## Tc00.1047053511625.50 Obg-like ATPase 1 in Trypanosoma cruzi

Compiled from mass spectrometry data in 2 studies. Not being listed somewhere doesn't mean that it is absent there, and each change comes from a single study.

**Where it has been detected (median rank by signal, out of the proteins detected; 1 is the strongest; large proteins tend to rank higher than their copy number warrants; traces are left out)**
* cultured cells — #620 of 1900 (1 study)
* epimastigotes — #1600 of 7500 (1 study)
* cultured cells — #860 of 1900 (1 study)
* amastigotes — #1500 of 4700 (1 study)
* trypomastigotes — #2000 of 3400 (1 study)